# LOC100801440 Low-temperature-induced 65 kDa protein, Glycine max

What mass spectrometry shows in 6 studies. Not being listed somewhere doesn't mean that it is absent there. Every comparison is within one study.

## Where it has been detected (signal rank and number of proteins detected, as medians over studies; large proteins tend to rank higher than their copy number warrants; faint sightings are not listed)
tempeh (microbial community with Glycine max); rank 67 of 1100 (1 study)
tofu; rank 110 of 1300 (1 study)
alternative protein food; rank 240 of 4300 (1 study)
seed; rank 300 of 3500 (1 study)
soy milk; rank 110 of 160 (1 study)
radicle; rank 1300 of 3100 (1 study)

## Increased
50 mM CaCl2 vs water [radicles of germinating soybean seeds]: 4-fold (n=3)
flooding (2 days) vs non-flooded, in wild type [roots including hypocotyl of 4-day-old soybean seedlings, cultivar Enrei]: quantified only in WT flooded (n=3)